Homo sapiens NOP protein chaperone 1 (C12orf45)

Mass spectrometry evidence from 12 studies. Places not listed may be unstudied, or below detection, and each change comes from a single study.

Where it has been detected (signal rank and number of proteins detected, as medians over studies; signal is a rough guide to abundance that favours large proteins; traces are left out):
- osteosarcoma cells  rank 2800 of 7100 (1 study)
- SCC61 cells  rank 2000 of 3300 (1 study)
- SQ20B cells  rank 2100 of 3200 (1 study)
- JSQ-3 cells  rank 2200 of 3300 (1 study)
- bone marrow mesenchymal stem cells  rank 3200 of 7100 (1 study)
- giant cell tumor of bone cells  rank 3500 of 7000 (1 study)
- NALM-6 cells  rank 4000 of 8100 (1 study)
- K562 cells  rank 4100 of 7100 (2 studies, 3300 to 4800)
- MCF7 cells  rank 4700 of 8600 (1 study)
- K029A cells  rank 4500 of 6600 (1 study)
- osteoblasts  rank 4800 of 7100 (1 study)
- iPSC-derived astrocytes (Homo sapiens with JC polyomavirus)  rank 5100 of 7600 (1 study)
- BT-20 cells  rank 5500 of 8100 (1 study)
- kidney tubular epithelial cells  rank 6200 of 9200 (1 study)

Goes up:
- LPS (24 h) vs untreated [differentiated polarized monolayers of human ARPE-19 cells]: 1.3× (n=3)
- pitavastatin plus GGPP vs pitavastatin alone, in BRAF-inhibitor resistant cells [human K029A melanoma cells]: 1.5× (n=3)

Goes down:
- pitavastatin (24 h) vs DMSO, in BRAF-inhibitor resistant cells [human K029A melanoma cells]: 1.4× (n=3)
- chronic BRAF-inhibitor resistant vs parental, both DMSO-treated [human K029A melanoma cells]: 1.7× (n=3)
- day 59 duct-like organoids vs day 13 pancreatic progenitors [pancreatic cells differentiated in vitro from human embryonic stem cell line HUES8]: 2.3× (n=3)

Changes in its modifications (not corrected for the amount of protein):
- S178 phosphorylation (A0A087WT30): Salmonella infection (30 min) vs uninfected [human HCT116 cells]: 2.9× lower (n=3)
- S178 phosphorylation (A0A087WT30): Salmonella infection (2 h) vs uninfected [human HCT116 cells]: 1.9× lower (n=3)
- S178 phosphorylation (A0A087WT30): Salmonella infection for 2 h vs 30 min [human HCT116 cells]: 1.7× higher (n=3)